**30S ribosomal protein S3 (rpsC), Rhizobium favelukesii [W6R7I6]**

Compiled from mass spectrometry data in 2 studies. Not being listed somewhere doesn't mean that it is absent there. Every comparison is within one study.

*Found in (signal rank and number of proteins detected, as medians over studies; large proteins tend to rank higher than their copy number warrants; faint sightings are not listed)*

- cultured cells	#34 of 3300 (1 study)

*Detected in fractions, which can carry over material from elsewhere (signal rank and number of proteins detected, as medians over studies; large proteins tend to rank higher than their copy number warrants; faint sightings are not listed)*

- cultured cells, membranes	#11 of 2800 (1 study)
- cultured cells, cytosol	#120 of 1800 (1 study)
- cultured cells, culture medium	#270 of 1000 (1 study)